Casein kinase II subunit alpha (Csnk2a2) in Rattus norvegicus [B4F7A9]

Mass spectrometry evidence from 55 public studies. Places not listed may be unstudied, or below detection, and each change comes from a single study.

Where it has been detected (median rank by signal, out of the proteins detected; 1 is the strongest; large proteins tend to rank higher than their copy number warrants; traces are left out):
- RCS cells  rank 620 of 3400 (1 study)
- medial amygdala  rank 790 of 4500 (1 study)
- cortical neurons  rank 860 of 4700 (1 study)
- atrial cardiomyocytes  rank 960 of 4400 (1 study)
- frontal cortex  rank 1200 of 5800 (2 studies, 1100 to 1200)
- cultured neuronal cells  rank 1300 of 6300 (1 study)
- medial prefrontal cortex  rank 1100 of 4500 (1 study)
- heart primordium  rank 1600 of 7200 (1 study)
- cerebellum molecular layer  rank 1400 of 5100 (1 study)
- primitive heart tube  rank 1800 of 7100 (1 study)
- INS-1 cells  rank 1500 of 5000 (1 study)
- neocortex  rank 1200 of 3300 (1 study)
- hippocampus  rank 1500 of 4600 (8 studies, middle half 1400 to 1900)
- cerebellar white matter  rank 1600 of 4900 (1 study)
- astrocytes  rank 1400 of 3700 (1 study)
- testis  rank 1600 of 4400 (2 studies, 1500 to 1700)
- brain  rank 1600 of 3900 (3 studies, 1500 to 1600)
- NR8383 cells  rank 2000 of 6000 (1 study)
- nucleus accumbens  rank 2000 of 5900 (2 studies, 1500 to 2600)
- ovary  rank 1300 of 2300 (1 study)
- neurointermediate lobe of pituitary  rank 2300 of 7400 (2 studies, 2100 to 2500)
- spermatids  rank 1800 of 4200 (1 study)
- INS-1E cells  rank 3000 of 10000 (1 study)
- thymus  rank 1900 of 3800 (1 study)
- spermatocytes  rank 2000 of 4300 (1 study)
- glomerulus  rank 2400 of 6200 (1 study)
- cardiomyocytes  rank 2000 of 4200 (2 studies, 1800 to 2300)
- PC12 cells  rank 1900 of 3700 (2 studies, 1800 to 2000)
- R28 cells  rank 2100 of 4200 (1 study)
- prostate  rank 2000 of 3900 (1 study)
- cerebral cortex  rank 2100 of 3900 (1 study)
- kidney tubules  rank 2700 of 5900 (1 study)
- spinal cord  rank 2800 of 6700 (2 studies, 2700 to 2900)
- cardiac fibroblasts  rank 1800 of 2800 (1 study)
- liver  rank 2300 of 4100 (5 studies, 1900 to 2500)
- lung  rank 3200 of 7600 (2 studies, 2900 to 3500)
- right ventricle  rank 3000 of 5300 (1 study)
- kidney  rank 3600 of 7600 (2 studies, 3100 to 4100)
- left atrium  rank 3100 of 5600 (1 study)
- Sertoli cells  rank 2800 of 4400 (1 study)
- bone marrow mesenchymal stromal cells  rank 3600 of 7300 (1 study)
- left ventricle  rank 3100 of 5400 (1 study)
- right atrium  rank 3300 of 5700 (1 study)
- heart  rank 3600 of 6500 (2 studies, 3500 to 3700)
- trigeminal ganglion  rank 3300 of 4800 (1 study)

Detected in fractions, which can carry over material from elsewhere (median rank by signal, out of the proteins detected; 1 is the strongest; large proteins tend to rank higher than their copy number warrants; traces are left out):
- brain, synaptic vesicles  rank 810 of 3200 (1 study)
- frontal cortex, synaptosomes  rank 1200 of 6700 (1 study)
- INS-1E cells, cytoplasm  rank 1700 of 6800 (1 study)
- INS-1E cells, nucleus  rank 2600 of 9300 (1 study)

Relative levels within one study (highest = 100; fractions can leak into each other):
- testis 100, lung 25, kidney 18
- tumor cell spheroids 100, angiotumoroids 79, microvascular fragment spheroids 47
- fractions of INS-1E cells: cytoplasm 100, nucleus 53, whole 43, membranes 34

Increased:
- angiotumoroid (tumor cells plus microvascular fragments) vs microvascular fragment spheroid [angiotumoroids of primary rat breast tumor cells co-cultured with adipose-derived microvascular fragments in low-attachment culture vs spheroids of rat adipose-derived microvascular fragments grown in low-attachment culture]: 1.6-fold (n=4)
- 7-day myotubes vs undifferentiated myoblasts [membrane-enriched fraction of rat L6 myoblast cell line differentiated into myotubes]: 1.4-fold (n=3)

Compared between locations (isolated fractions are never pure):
- cytoplasm vs total lysate [Rattus norvegicus INS-1E cells]: 1.7-fold higher (n=3)
- testis vs kidney [Rattus norvegicus]: 5.7-fold higher (n=4)